== Gallus gallus NP_001264809.1 (small ribosomal subunit protein uS14) ==

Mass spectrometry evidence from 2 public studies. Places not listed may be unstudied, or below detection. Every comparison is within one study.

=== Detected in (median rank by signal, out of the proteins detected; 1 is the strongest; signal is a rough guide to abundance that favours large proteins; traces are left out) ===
  egg tooth; #530 of 1400 (1 study)
  DF-1 cells (Gallus gallus with Infectious bursal disease virus); #960 of 2900 (1 study)
  upper beak epithelium; #760 of 1500 (1 study)
  DF-1 cells; #1100 of 2800 (1 study)